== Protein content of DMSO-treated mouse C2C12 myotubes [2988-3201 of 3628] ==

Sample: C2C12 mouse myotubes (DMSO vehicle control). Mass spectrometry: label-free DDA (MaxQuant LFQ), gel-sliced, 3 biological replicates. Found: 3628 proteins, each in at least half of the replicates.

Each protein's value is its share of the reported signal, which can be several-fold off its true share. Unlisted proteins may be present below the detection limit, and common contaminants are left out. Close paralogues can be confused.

rank	gene name	description	share (ppm)	found in
2988	Gpt	Alanine aminotransferase 1	12	3/3
2989	Vps33b	Vacuolar protein sorting-associated protein 33B	12	3/3
2990	Tbc1d17	TBC1 domain family member 17	12	3/3
2991	Itch	E3 ubiquitin-protein ligase Itchy	12	2/3
2992	Acy3	N-acyl-aromatic-L-amino acid amidohydrolase (carboxylate-forming)	12	3/3
2993	Map4k5	Mitogen-activated protein kinase kinase kinase kinase 5	12	3/3
2994	Pnpo	Pyridoxine-5'-phosphate oxidase	12	2/3
2995	Pik3r4	Phosphoinositide 3-kinase regulatory subunit 4	12	3/3
2996	Ralgapb	Ral GTPase-activating protein subunit beta	12	3/3
2997	Trmt5	tRNA (guanine(37)-N(1))-methyltransferase	12	3/3
2998	Cdk6	Cyclin-dependent kinase 6	12	3/3
2999	Stx18	Syntaxin-18	12	2/3
3000	Gna13	Guanine nucleotide-binding protein subunit alpha-13	12	3/3
3001	Slc15a4	Solute carrier family 15 member 4	12	3/3
3002	Usp39	Ubiquitin carboxyl-terminal hydrolase 39	12	3/3
3003	Llgl1	Lethal(2) giant larvae protein homolog 1	12	3/3
3004	Smc4	Structural maintenance of chromosomes protein 4	12	3/3
3005	Popdc1	Popeye domain-containing protein 1	12	3/3
3006	Slc27a4	Long-chain fatty acid transport protein 4	12	3/3
3007	Crbn	Protein cereblon	12	2/3
3008	Jpt1	Jupiter microtubule associated homolog 1	12	3/3
3009	Heatr5a	HEAT repeat-containing protein 5A	12	3/3
3010	Ptk7	Inactive tyrosine-protein kinase 7	12	3/3
3011	Aldh7a1	Alpha-aminoadipic semialdehyde dehydrogenase	12	3/3
3012	Vps11	Vacuolar protein sorting-associated protein 11 homolog	12	3/3
3013	Aak1	AP2-associated protein kinase 1	12	3/3
3014	Kdm1a	Lysine-specific histone demethylase 1A	12	3/3
3015	Akt1s1	Proline-rich AKT1 substrate 1	12	3/3
3016	Mfn1	Mitofusin-1	12	3/3
3017	Tmem201	Transmembrane protein 201	12	3/3
3018	Odr4	Protein odr-4 homolog	12	3/3
3019	Afg2a	ATPase family gene 2 protein homolog A	12	3/3
3020	Abcb7	Iron-sulfur clusters transporter ABCB7, mitochondrial	12	2/3
3021	Qsox2	Sulfhydryl oxidase 2	12	3/3
3022	Sympk	Symplekin	12	3/3
3023	Bcs1l	Mitochondrial chaperone BCS1	12	3/3
3024	Htatsf1	17S U2 SnRNP complex component HTATSF1	12	3/3
3025	Fmnl3/Fmnl2	Formin-like protein 3	12	3/3
3026	Ubtf	Nucleolar transcription factor 1	12	3/3
3027	Akap8	A-kinase anchor protein 8	12	3/3
3028	Ints3	Integrator complex subunit 3	12	3/3
3029	Atat1	Alpha-tubulin N-acetyltransferase 1	12	3/3
3030	Smtn	Smoothelin	12	2/3
3031	Lnpk	Endoplasmic reticulum junction formation protein lunapark	12	3/3
3032	Rilpl1	RILP-like protein 1	12	3/3
3033	Amfr	E3 ubiquitin-protein ligase AMFR	12	3/3
3034	Mocs3	Adenylyltransferase and sulfurtransferase MOCS3	12	3/3
3035	Hps6	BLOC-2 complex member HPS6	12	3/3
3036	Ncapd2	Condensin complex subunit 1	12	3/3
3037	Cln5	Bis(monoacylglycero)phosphate synthase CLN5	12	3/3
3038	Col6a2	Collagen alpha-2(VI) chain	12	3/3
3039	Rtkn	Rhotekin	12	3/3
3040	Ppme1	Protein phosphatase methylesterase 1	12	2/3
3041	Ctif	CBP80/20-dependent translation initiation factor	11	3/3
3042	Bop1	Ribosome biogenesis protein BOP1	11	3/3
3043	Trip4	Activating signal cointegrator 1	11	3/3
3044	Cog4	Conserved oligomeric Golgi complex subunit 4	11	3/3
3045	Rrm2	Ribonucleoside-diphosphate reductase subunit M2	11	3/3
3046	Osbpl2	Oxysterol-binding protein-related protein 2	11	3/3
3047	Seh1l	Nucleoporin SEH1	11	3/3
3048	Unc45a	Protein unc-45 homolog A	11	3/3
3049	Hdgfl2	Hepatoma-derived growth factor-related protein 2	11	2/3
3050	Epm2aip1	EPM2A-interacting protein 1	11	3/3
3051	Srrm1	Serine/arginine repetitive matrix protein 1	11	2/3
3052	Edem3	ER degradation-enhancing alpha-mannosidase-like protein 3	11	3/3
3053	Mrps27	Small ribosomal subunit protein mS27	11	2/3
3054	Sptlc1	Serine palmitoyltransferase 1	11	3/3
3055	Lemd3	Inner nuclear membrane protein Man1	11	3/3
3056	Erbin	Erbin	11	3/3
3057	Atg101	Autophagy-related protein 101	11	2/3
3058	Fam20a	Pseudokinase FAM20A	11	3/3
3059	Ubqln4	Ubiquilin-4	11	3/3
3060	Frmpd1	FERM and PDZ domain-containing protein 1	11	3/3
3061	Anapc4	Anaphase-promoting complex subunit 4	11	3/3
3062	Isy1	Pre-mRNA-splicing factor ISY1 homolog	11	2/3
3063	Gfm1	Elongation factor G, mitochondrial	11	3/3
3064	Senp8	Sentrin-specific protease 8	11	2/3
3065	Osbpl8	Oxysterol-binding protein-related protein 8	11	3/3
3066	Nosip	Nitric oxide synthase-interacting protein	11	2/3
3067	Nudt6	Nucleoside diphosphate-linked moiety X motif 6	11	3/3
3068	Abraxas2	BRISC complex subunit Abraxas 2	11	3/3
3069	Fras1	Extracellular matrix organizing protein FRAS1	11	2/3
3070	Aldh6a1	Methylmalonate-semialdehyde/malonate-semialdehyde dehydrogenase [acylating], mitochondrial	11	2/3
3071	Mmut	Methylmalonyl-CoA mutase, mitochondrial	11	2/3
3072	Nck1	SH2/SH3 adapter protein Nck1	11	3/3
3073	Pxdn	Peroxidasin homolog	11	3/3
3074	Usp19	Ubiquitin carboxyl-terminal hydrolase 19	11	3/3
3075	Mtrex	Exosome RNA helicase MTR4	11	3/3
3076	Gga2	ADP-ribosylation factor-binding protein GGA2	11	3/3
3077	Cab39l	Calcium-binding protein 39-like	11	3/3
3078	Mtss2	Protein MTSS 2	11	3/3
3079	Usp8	Ubiquitin carboxyl-terminal hydrolase 8	11	3/3
3080	Prkca	Protein kinase C alpha type	11	2/3
3081	Serpinf1	Pigment epithelium-derived factor	11	3/3
3082	Trappc11	Trafficking protein particle complex subunit 11	11	3/3
3083	Lrp4	Low-density lipoprotein receptor-related protein 4	11	3/3
3084	Q6PIU9	Uncharacterized protein FLJ45252 homolog	11	3/3
3085	Zc3h18	Zinc finger CCCH domain-containing protein 18	11	3/3
3086	Bpnt2	Golgi-resident adenosine 3',5'-bisphosphate 3'-phosphatase	11	2/3
3087	Mib1	E3 ubiquitin-protein ligase MIB1	11	3/3
3088	H6pd	GDH/6PGL endoplasmic bifunctional protein	11	3/3
3089	Nup54	Nuclear pore complex protein Nup54	11	2/3
3090	Pcm1	Pericentriolar material 1 protein	11	3/3
3091	Kif1b	Kinesin-like protein KIF1B	11	3/3
3092	Col5a2	Collagen alpha-2(V) chain	11	3/3
3093	Tmlhe	Trimethyllysine dioxygenase, mitochondrial	11	3/3
3094	Pxn	Paxillin	11	3/3
3095	Ube2q1/Ube2q2	Ubiquitin-conjugating enzyme E2 Q1	11	3/3
3096	Dpp9	Dipeptidyl peptidase 9	11	3/3
3097	Supv3l1	ATP-dependent RNA helicase SUPV3L1, mitochondrial	11	3/3
3098	Rabl6	Rab-like protein 6	11	3/3
3099	Sec24a	Protein transport protein Sec24A	11	3/3
3100	Htt	Huntingtin	11	3/3
3101	Tmem106b	Transmembrane protein 106B	11	3/3
3102	Farp1	FERM, ARHGEF and pleckstrin domain-containing protein 1	11	3/3
3103	Rabep1	Rab GTPase-binding effector protein 1	11	3/3
3104	Trmt44	Probable tRNA (uracil-O(2)-)-methyltransferase	10	2/3
3105	Anapc2	Anaphase-promoting complex subunit 2	10	3/3
3106	Adprhl1	Inactive ADP-ribosyltransferase ARH2	10	3/3
3107	Ints7	Integrator complex subunit 7	10	3/3
3108	Sestd1	SEC14 domain and spectrin repeat-containing protein 1	10	3/3
3109	Lrba	Lipopolysaccharide-responsive and beige-like anchor protein	10	3/3
3110	Gtf2f1	General transcription factor IIF subunit 1	10	3/3
3111	Usp24	Ubiquitin carboxyl-terminal hydrolase 24	10	3/3
3112	Iqsec1	IQ motif and SEC7 domain-containing protein 1	10	3/3
3113	Pdpk1	3-phosphoinositide-dependent protein kinase 1	10	3/3
3114	Ascc2	Activating signal cointegrator 1 complex subunit 2	10	3/3
3115	Pus7	Pseudouridylate synthase 7 homolog	10	3/3
3116	Nup188	Nucleoporin NUP188	10	3/3
3117	App	Amyloid-beta precursor protein	10	3/3
3118	Cdk9	Cyclin-dependent kinase 9	10	3/3
3119	Gsdmd	Gasdermin-D	10	2/3
3120	Kif3a	Kinesin-like protein KIF3A	10	3/3
3121	Nup85	Nuclear pore complex protein Nup85	10	3/3
3122	Stag1/Stag2	Cohesin subunit SA-1	10	3/3
3123	Zdhhc21	Palmitoyltransferase ZDHHC21	10	3/3
3124	Tnc	Tenascin	10	3/3
3125	Tram1	Translocating chain-associated membrane protein 1	10	2/3
3126	Amdhd2	N-acetylglucosamine-6-phosphate deacetylase	10	3/3
3127	Gdpd1	Lysophospholipase D GDPD1	10	2/3
3128	Nf1	Neurofibromin	10	3/3
3129	Phldb2	Pleckstrin homology-like domain family B member 2	10	3/3
3130	Galnt4	Polypeptide N-acetylgalactosaminyltransferase 4	10	3/3
3131	Sec14l2	SEC14-like protein 2	10	2/3
3132	Pdxk	Pyridoxal kinase	10	3/3
3133	Arhgef10	Rho guanine nucleotide exchange factor 10	10	2/3
3134	Cpd	Carboxypeptidase D	10	3/3
3135	Hgh1	Protein HGH1 homolog	10	3/3
3136	Cnot11	CCR4-NOT transcription complex subunit 11	10	3/3
3137	Anapc7	Anaphase-promoting complex subunit 7	10	3/3
3138	Gpaa1	GPI-anchor transamidase component GPAA1	10	3/3
3139	Anapc5	Anaphase-promoting complex subunit 5	10	3/3
3140	Arhgap17	Rho GTPase-activating protein 17	10	3/3
3141	Mfn2	Mitofusin-2	10	3/3
3142	Dapk2	Death-associated protein kinase 2	10	3/3
3143	Fbxo3	F-box only protein 3	10	3/3
3144	Washc2	WASH complex subunit 2	10	3/3
3145	H2-D1/H2-Q8/H2-Q7/…	H-2 class I histocompatibility antigen, D-K alpha chain	10	3/3
3146	Epha2	Ephrin type-A receptor 2	10	3/3
3147	Tbc1d9b	TBC1 domain family member 9B	9.9	3/3
3148	Pstpip2	Proline-serine-threonine phosphatase-interacting protein 2	9.9	3/3
3149	Ap3m1	AP-3 complex subunit mu-1	9.9	2/3
3150	Rabgap1	Rab GTPase-activating protein 1	9.9	3/3
3151	Pkn2	Serine/threonine-protein kinase N2	9.9	3/3
3152	Supt5h	Transcription elongation factor SPT5	9.9	3/3
3153	Fem1al/Fem1aa	Protein fem-1 homolog A-like	9.9	3/3
3154	Med21	Mediator of RNA polymerase II transcription subunit 21	9.9	2/3
3155	Chmp7	Charged multivesicular body protein 7	9.9	3/3
3156	Ppp2r1b	Serine/threonine-protein phosphatase 2A 65 kDa regulatory subunit A beta isoform	9.9	3/3
3157	Tmem160	Transmembrane protein 160	9.8	2/3
3158	Qtrt1	Queuine tRNA-ribosyltransferase catalytic subunit 1	9.8	3/3
3159	Os9	Protein OS-9	9.8	2/3
3160	Pip4k2c	Phosphatidylinositol 5-phosphate 4-kinase type-2 gamma	9.8	3/3
3161	Nudcd1	NudC domain-containing protein 1	9.8	2/3
3162	Pum2	Pumilio homolog 2	9.8	3/3
3163	Cog8	Conserved oligomeric Golgi complex subunit 8	9.8	3/3
3164	Nemf	Ribosome quality control complex subunit NEMF	9.8	3/3
3165	Srpk2	SRSF protein kinase 2	9.8	3/3
3166	Dcaf6	DDB1- and CUL4-associated factor 6	9.7	3/3
3167	Bcam	Basal cell adhesion molecule	9.7	2/3
3168	Prmt5	Protein arginine N-methyltransferase 5	9.7	3/3
3169	Wdr6	tRNA (34-2'-O)-methyltransferase regulator WDR6	9.7	3/3
3170	Atp2b4	Plasma membrane calcium-transporting ATPase 4	9.7	3/3
3171	Hars2	Histidine--tRNA ligase, mitochondrial	9.7	2/3
3172	Hectd3	E3 ubiquitin-protein ligase HECTD3	9.7	3/3
3173	Tia1	Cytotoxic granule associated RNA binding protein TIA1	9.7	2/3
3174	Aldh16a1	Aldehyde dehydrogenase family 16 member A1	9.6	2/3
3175	Tns2	Tensin-2	9.6	3/3
3176	Cert1	Ceramide transfer protein	9.6	3/3
3177	Mbnl2	Muscleblind-like protein 2	9.6	2/3
3178	Ncdn	Neurochondrin	9.6	3/3
3179	Eml1	Echinoderm microtubule-associated protein-like 1	9.6	3/3
3180	Slc25a40	Mitochondrial glutathione transporter SLC25A40	9.6	2/3
3181	Stk24	Serine/threonine-protein kinase 24	9.5	2/3
3182	Tsen34	tRNA-splicing endonuclease subunit Sen34	9.5	2/3
3183	St3gal5	Lactosylceramide alpha-2,3-sialyltransferase	9.5	3/3
3184	Stbd1	Starch-binding domain-containing protein 1	9.5	2/3
3185	Rbm20	RNA-binding protein 20	9.5	3/3
3186	Rbm7	RNA-binding protein 7	9.5	2/3
3187	Skt	Sickle tail protein	9.5	3/3
3188	Fbln2	Fibulin-2	9.5	3/3
3189	Msto1	Protein misato homolog 1	9.5	3/3
3190	Dennd2b	DENN domain-containing protein 2B	9.5	3/3
3191	Pard3	Partitioning defective 3 homolog	9.4	3/3
3192	Atg16l1	Autophagy-related protein 16-1	9.4	2/3
3193	Fcsk	L-fucose kinase	9.4	3/3
3194	Strn4	Striatin-4	9.4	3/3
3195	Naa35	N-alpha-acetyltransferase 35, NatC auxiliary subunit	9.4	3/3
3196	Zer1	Protein zer-1 homolog	9.4	2/3
3197	Cmtr1	Cap-specific mRNA (nucleoside-2'-O-)-methyltransferase 1	9.4	3/3
3198	Ermp1	Endoplasmic reticulum metallopeptidase 1	9.4	3/3
3199	Nid2	Nidogen-2	9.4	3/3
3200	Ddx20	Probable ATP-dependent RNA helicase DDX20	9.3	3/3
3201	Riok3	Serine/threonine-protein kinase RIO3	9.3	2/3